## Drosophila melanogaster CG11935 (palmitoyl-protein hydrolase)

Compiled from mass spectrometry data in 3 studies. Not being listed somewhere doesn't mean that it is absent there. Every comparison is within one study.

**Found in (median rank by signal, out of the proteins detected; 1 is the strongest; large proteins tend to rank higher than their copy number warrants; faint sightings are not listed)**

- prepupa; rank 4600 of 6900 (1 study)

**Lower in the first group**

- fat body of third instar Drosophila melanogaster larvae | POLγ exonuclease-deficient mtDNA mutator vs tamas wild-type control | 2.8x (n=4)
- dissected guts of adult female Drosophila melanogaster | P. entomophila infection (16 h) vs uninfected | 1.5x (n=5)